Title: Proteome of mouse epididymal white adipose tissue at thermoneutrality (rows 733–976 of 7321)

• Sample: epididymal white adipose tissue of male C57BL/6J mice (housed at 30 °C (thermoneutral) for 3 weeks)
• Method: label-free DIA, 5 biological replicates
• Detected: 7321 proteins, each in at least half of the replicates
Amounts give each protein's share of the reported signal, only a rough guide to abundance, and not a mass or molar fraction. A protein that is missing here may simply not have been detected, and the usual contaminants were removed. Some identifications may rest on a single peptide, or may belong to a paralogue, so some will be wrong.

• Itga7 Integrin alpha-7 [Q61738]  0.018%
• Kit/Pdgfrb/Pdgfra/… Mast/stem cell growth factor receptor Kit [P05532]  0.018%
• Hist1h2af/H2ac15 Histone H2A type 1-F [Q8CGP5]  0.018%
• Rsu1 Ras suppressor protein 1 [Q01730]  0.018%
• Chpt1 Cholinephosphotransferase 1 [Q8C025]  0.018%
• Ndufb10 NADH dehydrogenase [ubiquinone] 1 beta subcomplex subunit 10 [Q9DCS9]  0.018%
• Impa1 Inositol monophosphatase 1 [O55023]  0.018%
• Inhca Inhibitor of carbonic anhydrase [Q9DBD0]  0.018%
• Sh3glb2 Endophilin-B2 [Q8R3V5]  0.018%
• Eif4a1 Eukaryotic initiation factor 4A-I [P60843]  0.018%
• Mtatp8 ATP synthase F(0) complex subunit 8 [P03930]  0.018%
• Tns1 Tensin-1 [E9Q0S6]  0.018%
• Serpina3m Serine protease inhibitor A3M [Q03734]  0.018%
• Itih2 Inter-alpha-trypsin inhibitor heavy chain H2 [Q61703]  0.018%
• Fkbp1a Peptidyl-prolyl cis-trans isomerase FKBP1A [P26883]  0.018%
• Hmgb1 High mobility group protein B1 [P63158]  0.018%
• Erp29 Endoplasmic reticulum resident protein 29 [P57759]  0.018%
• Csrp1 Cysteine and glycine-rich protein 1 [P97315]  0.018%
• Hspa12a/Hspa12b Heat shock 70 kDa protein 12A [Q8K0U4]  0.018%
• Rpn2 Dolichyl-diphosphooligosaccharide--protein glycosyltransferase subunit 2 [Q9DBG6]  0.018%
• Hsd17b12 Very-long-chain 3-oxoacyl-CoA reductase [O70503]  0.018%
• Alad Delta-aminolevulinic acid dehydratase [P10518]  0.018%
• Cfl2 Cofilin-2 [P45591]  0.018%
• Anxa7 Annexin A7 [Q07076]  0.018%
• Tmed5 Transmembrane emp24 domain-containing protein 5 [Q9CXE7]  0.018%
• Ehhadh Peroxisomal bifunctional enzyme [Q9DBM2]  0.018%
• Reep6 Receptor expression-enhancing protein 6 [Q9JM62]  0.018%
• Ptpn11 Tyrosine-protein phosphatase non-receptor type 11 [P35235]  0.018%
• M6pr Cation-dependent mannose-6-phosphate receptor [P24668]  0.018%
• Scd1 Acyl-CoA desaturase 1 [P13516]  0.018%
• Uqcrq Cytochrome b-c1 complex subunit 8 [Q9CQ69]  0.018%
• Plaat3 Phospholipase A and acyltransferase 3 [Q8R3U1]  0.018%
• Gnas Guanine nucleotide-binding protein G(s) subunit alpha isoforms short [P63094]  0.018%
• Phka2 Phosphorylase b kinase regulatory subunit alpha, liver isoform [Q8BWJ3]  0.018%
• Gpt2/Gpt Alanine aminotransferase 2 [Q8BGT5]  0.018%
• Dhrs7 Dehydrogenase/reductase SDR family member 7 [Q9CXR1]  0.018%
• Atp5po ATP synthase peripheral stalk subunit OSCP, mitochondrial [Q9DB20]  0.018%
• Steap3 Metalloreductase STEAP3 [Q8CI59]  0.018%
• Capg Macrophage-capping protein [P24452]  0.018%
• Dynll1 Dynein light chain 1, cytoplasmic [P63168]  0.018%
• Pin1 Peptidyl-prolyl cis-trans isomerase NIMA-interacting 1 [Q9QUR7]  0.018%
• Eif3h Eukaryotic translation initiation factor 3 subunit H [Q91WK2]  0.017%
• Ndufb11 NADH dehydrogenase [ubiquinone] 1 beta subcomplex subunit 11, mitochondrial [O09111]  0.017%
• Mocs3 Adenylyltransferase and sulfurtransferase MOCS3 [A2BDX3]  0.017%
• Ddx17/Ddx5 Probable ATP-dependent RNA helicase DDX17 [Q501J6]  0.017%
• Lpl Lipoprotein lipase [P11152]  0.017%
• Lama2 Laminin subunit alpha-2 [Q60675]  0.017%
• Atp5mg ATP synthase F(0) complex subunit g, mitochondrial [Q9CPQ8]  0.017%
• Ndufc2 NADH dehydrogenase [ubiquinone] 1 subunit C2 [Q9CQ54]  0.017%
• Exoc4 Exocyst complex component 4 [O35382]  0.017%
• Rab1b Ras-related protein Rab-1B [Q9D1G1]  0.017%
• Pcyox1 Prenylcysteine oxidase 1 [Q9CQF9]  0.017%
• Banf1 Barrier-to-autointegration factor [O54962]  0.017%
• Pabpc1 Polyadenylate-binding protein 1 [P29341]  0.017%
• Ppl Periplakin [Q9R269]  0.017%
• Rps26 Small ribosomal subunit protein eS26 [P62855]  0.017%
• Syncrip Heterogeneous nuclear ribonucleoprotein Q [Q7TMK9]  0.017%
• Atic Bifunctional purine biosynthesis protein ATIC [Q9CWJ9]  0.017%
• Npr3 Atrial natriuretic peptide receptor 3 [P70180]  0.017%
• Rcn2 Reticulocalbin-2 [Q8BP92]  0.017%
• Srsf3 Serine/arginine-rich splicing factor 3 [P84104]  0.017%
• Vamp3/Vamp2 Vesicle-associated membrane protein 3 [P63024]  0.017%
• Mvp Major vault protein [Q9EQK5]  0.017%
• Anp32e Acidic leucine-rich nuclear phosphoprotein 32 family member E [P97822]  0.017%
• Glod4 Glyoxalase domain-containing protein 4 [Q9CPV4]  0.017%
• Psmc6 26S proteasome regulatory subunit 10B [P62334]  0.017%
• Ptges Prostaglandin E synthase [Q9JM51]  0.017%
• Scd2/Scd1 Stearoyl-CoA desaturase 2 [P13011]  0.017%
• Npepps Puromycin-sensitive aminopeptidase [Q11011]  0.017%
• Atp2a2/Atp2a1 Sarcoplasmic/endoplasmic reticulum calcium ATPase 2 [O55143]  0.017%
• Tmed10 Transmembrane emp24 domain-containing protein 10 [Q9D1D4]  0.017%
• Nutf2 Nuclear transport factor 2 [P61971]  0.016%
• Dad1 Dolichyl-diphosphooligosaccharide--protein glycosyltransferase subunit DAD1 [P61804]  0.016%
• Ndufs6 NADH dehydrogenase [ubiquinone] iron-sulfur protein 6, mitochondrial [P52503]  0.016%
• Rpl13 Large ribosomal subunit protein eL13 [P47963]  0.016%
• Fahd1 Oxaloacetate tautomerase FAHD1, mitochondrial [Q8R0F8]  0.016%
• Cox7a2 Cytochrome c oxidase subunit 7A2, mitochondrial [P48771]  0.016%
• Txnl1 Thioredoxin-like protein 1 [Q8CDN6]  0.016%
• Rab5b Ras-related protein Rab-5B [P61021]  0.016%
• Ndufs8 NADH dehydrogenase [ubiquinone] iron-sulfur protein 8, mitochondrial [Q8K3J1]  0.016%
• Hspa4 Heat shock 70 kDa protein 4 [Q61316]  0.016%
• Phpt1 14 kDa phosphohistidine phosphatase [Q9DAK9]  0.016%
• Eci3/Eci2 Enoyl-CoA delta isomerase 3, peroxisomal [Q78JN3]  0.016%
• Atp5if1 ATPase inhibitor, mitochondrial [O35143]  0.016%
• Mrc1 Macrophage mannose receptor 1 [Q61830]  0.016%
• Etfdh Electron transfer flavoprotein-ubiquinone oxidoreductase, mitochondrial [Q921G7]  0.016%
• Pts 6-pyruvoyl tetrahydrobiopterin synthase [Q9R1Z7]  0.016%
• Dhrs7b Dehydrogenase/reductase SDR family member 7B [Q99J47]  0.016%
• Cct2 T-complex protein 1 subunit beta [P80314]  0.016%
• Rpl28 Large ribosomal subunit protein eL28 [P41105]  0.016%
• Copb1 Coatomer subunit beta [Q9JIF7]  0.016%
• Rab2a Ras-related protein Rab-2A [P53994]  0.016%
• Serpina6 Corticosteroid-binding globulin [Q06770]  0.016%
• Uqcr10 Cytochrome b-c1 complex subunit 9 [Q8R1I1]  0.016%
• Rps25 Small ribosomal subunit protein eS25 [P62852]  0.016%
• Pls3 Plastin-3 [Q99K51]  0.016%
• Otub1 Ubiquitin thioesterase OTUB1 [Q7TQI3]  0.016%
• Prpf3 U4/U6 small nuclear ribonucleoprotein Prp3 [Q922U1]  0.016%
• Dync1h1 Cytoplasmic dynein 1 heavy chain 1 [Q9JHU4]  0.016%
• Suclg2 Succinate--CoA ligase [GDP-forming] subunit beta, mitochondrial [Q9Z2I8]  0.016%
• Postn Periostin [Q62009]  0.016%
• Derl1 Derlin-1 [Q99J56]  0.016%
• Glrx3 Glutaredoxin-3 [Q9CQM9]  0.016%
• Cr1l Complement component receptor 1-like protein [Q64735]  0.016%
• Mecr Enoyl-[acyl-carrier-protein] reductase, mitochondrial [Q9DCS3]  0.015%
• Serpina3n Serine protease inhibitor A3N [Q91WP6]  0.015%
• Palmd Palmdelphin [Q9JHU2]  0.015%
• Aimp1 Aminoacyl tRNA synthase complex-interacting multifunctional protein 1 [P31230]  0.015%
• Acp1 Low molecular weight phosphotyrosine protein phosphatase [Q9D358]  0.015%
• Snx3 Sorting nexin-3 [O70492]  0.015%
• Pygl Glycogen phosphorylase, liver form [Q9ET01]  0.015%
• Cct3 T-complex protein 1 subunit gamma [P80318]  0.015%
• Chchd3 MICOS complex subunit Mic19 [Q9CRB9]  0.015%
• Atp2b4 Plasma membrane calcium-transporting ATPase 4 [Q6Q477]  0.015%
• Hnrnpf Heterogeneous nuclear ribonucleoprotein F [Q9Z2X1]  0.015%
• Lap3 Cytosol aminopeptidase [Q9CPY7]  0.015%
• Ddah2 Putative hydrolase DDAH2 [Q99LD8]  0.015%
• Agt Angiotensinogen [P11859]  0.015%
• Rad23a/Rad23b UV excision repair protein RAD23 homolog A [P54726]  0.015%
• Eif4h Eukaryotic translation initiation factor 4H [Q9WUK2]  0.015%
• Rgn Regucalcin [Q64374]  0.015%
• Rpl14 Large ribosomal subunit protein eL14 [Q9CR57]  0.015%
• Cct6a T-complex protein 1 subunit zeta [P80317]  0.015%
• Skp1 S-phase kinase-associated protein 1 [Q9WTX5]  0.015%
• Cct4 T-complex protein 1 subunit delta [P80315]  0.015%
• Ap2m1 AP-2 complex subunit mu [P84091]  0.015%
• Carhsp1 Calcium-regulated heat stable protein 1 [Q9CR86]  0.015%
• Sult1a1 Sulfotransferase 1A1 [P52840]  0.015%
• Vapa Vesicle-associated membrane protein-associated protein A [Q9WV55]  0.015%
• Tardbp TAR DNA-binding protein 43 [Q921F2]  0.015%
• Tbca Tubulin-specific chaperone A [P48428]  0.015%
• Arpc2 Actin-related protein 2/3 complex subunit 2 [Q9CVB6]  0.015%
• Txndc5 Thioredoxin domain-containing protein 5 [Q91W90]  0.015%
• Rps15a Small ribosomal subunit protein uS8 [P62245]  0.015%
• Col6a5/Col6a6 Collagen alpha-5(VI) chain [A6H584]  0.015%
• Gpat3 Glycerol-3-phosphate acyltransferase 3 [Q8C0N2]  0.015%
• Ap2b1 AP-2 complex subunit beta [Q9DBG3]  0.015%
• Cps1 Carbamoyl-phosphate synthase [ammonia], mitochondrial [Q8C196]  0.015%
• Ndufb3 NADH dehydrogenase [ubiquinone] 1 beta subcomplex subunit 3 [Q9CQZ6]  0.015%
• Nedd4l E3 ubiquitin-protein ligase NEDD4-like [Q8CFI0]  0.015%
• Samm50 Sorting and assembly machinery component 50 homolog [Q8BGH2]  0.015%
• Hagh Hydroxyacylglutathione hydrolase, mitochondrial [Q99KB8]  0.015%
• Afm Afamin [O89020]  0.015%
• Hk2 Hexokinase-2 [O08528]  0.015%
• Slc25a11 Mitochondrial 2-oxoglutarate/malate carrier protein [Q9CR62]  0.015%
• Nedd4 E3 ubiquitin-protein ligase NEDD4 [P46935]  0.015%
• Pdlim1 PDZ and LIM domain protein 1 [O70400]  0.015%
• Rps23 Small ribosomal subunit protein uS12 [P62267]  0.015%
• Snx2 Sorting nexin-2 [Q9CWK8]  0.015%
• Srsf5/Srsf6/Srsf4 Serine/arginine-rich splicing factor 5 [O35326]  0.015%
• Lta4h Leukotriene A-4 hydrolase [P24527]  0.015%
• Mtch2 Mitochondrial carrier homolog 2 [Q791V5]  0.015%
• Cdkn2c Cyclin-dependent kinase 4 inhibitor C [Q60772]  0.015%
• Mmut Methylmalonyl-CoA mutase, mitochondrial [P16332]  0.014%
• Rbm3 RNA-binding protein 3 [O89086]  0.014%
• Cyct/Cycs Cytochrome c, testis-specific [P00015]  0.014%
• Afg2a ATPase family gene 2 protein homolog A [Q3UMC0]  0.014%
• Srsf1 Serine/arginine-rich splicing factor 1 [Q6PDM2]  0.014%
• Ranbp1 Ran-specific GTPase-activating protein [P34022]  0.014%
• Syap1 Synapse-associated protein 1 [Q9D5V6]  0.014%
• Stx12 Syntaxin-12 [Q9ER00]  0.014%
• Lmnb2 Lamin-B2 [P21619]  0.014%
• Rps16 Small ribosomal subunit protein uS9 [P14131]  0.014%
• Rnpep Aminopeptidase B [Q8VCT3]  0.014%
• Rpl22 Large ribosomal subunit protein eL22 [P67984]  0.014%
• Chmp5 Charged multivesicular body protein 5 [Q9D7S9]  0.014%
• Dynlrb1 Dynein light chain roadblock-type 1 [P62627]  0.014%
• Aco1 Cytoplasmic aconitate hydratase [P28271]  0.014%
• Itpa Inosine triphosphate pyrophosphatase [Q9D892]  0.014%
• Mfap5 Microfibrillar-associated protein 5 [Q9QZJ6]  0.014%
• Tst Thiosulfate sulfurtransferase [P52196]  0.014%
• Ptma Prothymosin alpha [P26350]  0.014%
• Msra Mitochondrial peptide methionine sulfoxide reductase [Q9D6Y7]  0.014%
• Ahctf1 Protein ELYS [Q8CJF7]  0.014%
• Sgta Small glutamine-rich tetratricopeptide repeat-containing protein alpha [Q8BJU0]  0.014%
• Prkar2a/Prkar2b cAMP-dependent protein kinase type II-alpha regulatory subunit [P12367]  0.014%
• Gpd1l Glycerol-3-phosphate dehydrogenase 1-like protein [Q3ULJ0]  0.014%
• Ly6c1 Lymphocyte antigen 6C1 [P0CW02]  0.014%
• Cand1 Cullin-associated NEDD8-dissociated protein 1 [Q6ZQ38]  0.014%
• Gbe1 1,4-alpha-glucan-branching enzyme [Q9D6Y9]  0.014%
• Ndufs4 NADH dehydrogenase [ubiquinone] iron-sulfur protein 4, mitochondrial [Q9CXZ1]  0.014%
• Nudt7 Peroxisomal coenzyme A diphosphatase NUDT7 [Q99P30]  0.014%
• Pgp Glycerol-3-phosphate phosphatase [Q8CHP8]  0.014%
• Cd34 Hematopoietic progenitor cell antigen CD34 [Q64314]  0.014%
• Il1rap Interleukin-1 receptor accessory protein [Q61730]  0.014%
• Fus RNA-binding protein FUS [P56959]  0.014%
• Itih4 Inter alpha-trypsin inhibitor, heavy chain 4 [A6X935]  0.014%
• Psma2 Proteasome subunit alpha type-2 [P49722]  0.014%
• Lamp1 Lysosome-associated membrane glycoprotein 1 [P11438]  0.014%
• Psmc3 26S proteasome regulatory subunit 6A [O88685]  0.014%
• Actr2 Actin-related protein 2 [P61161]  0.014%
• Cisd1 CDGSH iron-sulfur domain-containing protein 1 [Q91WS0]  0.014%
• Atp5mk ATP synthase F(0) complex subunit k, mitochondrial [Q78IK2]  0.014%
• Clybl Citramalyl-CoA lyase, mitochondrial [Q8R4N0]  0.014%
• Get3 ATPase GET3 [O54984]  0.014%
• Vps29 Vacuolar protein sorting-associated protein 29 [Q9QZ88]  0.014%
• Eprs1 Bifunctional glutamate/proline--tRNA ligase [Q8CGC7]  0.014%
• P01864 Ig gamma-2A chain C region secreted form  0.014%
• Pdxk Pyridoxal kinase [Q8K183]  0.014%
• Prps2/Prps1 Ribose-phosphate pyrophosphokinase 2 [Q9CS42]  0.014%
• Bckdha 2-oxoisovalerate dehydrogenase subunit alpha, mitochondrial [P50136]  0.014%
• Arpc1b Actin-related protein 2/3 complex subunit 1B [Q9WV32]  0.014%
• Actn1/Actn2 Alpha-actinin-1 [Q7TPR4]  0.014%
• Rpl10 Large ribosomal subunit protein uL16 [Q6ZWV3]  0.014%
• Sar1b Small COPII coat GTPase SAR1B [Q9CQC9]  0.014%
• Col14a1 Collagen alpha-1(XIV) chain [Q80X19]  0.014%
• Ppp3r1 Calcineurin subunit B type 1 [Q63810]  0.014%
• Rpl18 Large ribosomal subunit protein eL18 [P35980]  0.014%
• Psmc4 26S proteasome regulatory subunit 6B [P54775]  0.014%
• Actr1a/Actr1b Alpha-centractin [P61164]  0.014%
• Orm2/Orm1 Alpha-1-acid glycoprotein 2 [P07361]  0.014%
• Rps20 Small ribosomal subunit protein uS10 [P60867]  0.014%
• Hnrnpl Heterogeneous nuclear ribonucleoprotein L [Q8R081]  0.014%
• Rpl32 Large ribosomal subunit protein eL32 [P62911]  0.013%
• Anapc1 Anaphase-promoting complex subunit 1 [P53995]  0.013%
• Iffo1 Non-homologous end joining factor IFFO1 [Q8BXL9]  0.013%
• Erlin2/Erlin1 Erlin-2 [Q8BFZ9]  0.013%
• Ufm1 Ubiquitin-fold modifier 1 [P61961]  0.013%
• Bzw1 eIF5-mimic protein 2 [Q9CQC6]  0.013%
• Atp5f1e ATP synthase F(1) complex subunit epsilon, mitochondrial [P56382]  0.013%
• Kdsr 3-ketodihydrosphingosine reductase [Q6GV12]  0.013%
• Tmed4 Transmembrane emp24 domain-containing protein 4 [Q8R1V4]  0.013%
• Crat Carnitine O-acetyltransferase [P47934]  0.013%
• Acad11 Acyl-CoA dehydrogenase family member 11 [Q80XL6]  0.013%
• Rpl30 Large ribosomal subunit protein eL30 [P62889]  0.013%
• Cpd Carboxypeptidase D [O89001]  0.013%
• Erp44 Endoplasmic reticulum resident protein 44 [Q9D1Q6]  0.013%
• Slc25a20 Mitochondrial carnitine/acylcarnitine carrier protein [Q9Z2Z6]  0.013%
• Cd47 Leukocyte surface antigen CD47 [Q61735]  0.013%
• Pon1 Serum paraoxonase/arylesterase 1 [P52430]  0.013%
• Fhl1 Four and a half LIM domains protein 1 [P97447]  0.013%
• Cox7b Cytochrome c oxidase subunit 7B, mitochondrial [P56393]  0.013%
• Rpl23 Large ribosomal subunit protein uL14 [P62830]  0.013%
• Asl Argininosuccinate lyase [Q91YI0]  0.013%
• Rap2b/Rap2a/Rap2c Ras-related protein Rap-2b [P61226]  0.013%
• Tap2 Antigen peptide transporter 2 [P36371]  0.013%
• Acyp2 Acylphosphatase-2 [P56375]  0.013%
• Ctsc Dipeptidyl peptidase 1 [P97821]  0.013%
• Zzef1 Zinc finger ZZ-type and EF-hand domain-containing protein 1 [Q5SSH7]  0.013%
• Ptbp2 Polypyrimidine tract-binding protein 2 [Q91Z31]  0.013%
• Dhrs1 Dehydrogenase/reductase SDR family member 1 [Q99L04]  0.013%
• Stx7 Syntaxin-7 [O70439]  0.013%
• Cmbl Carboxymethylenebutenolidase homolog [Q8R1G2]  0.013%
• Lpp Lipoma-preferred partner homolog [Q8BFW7]  0.013%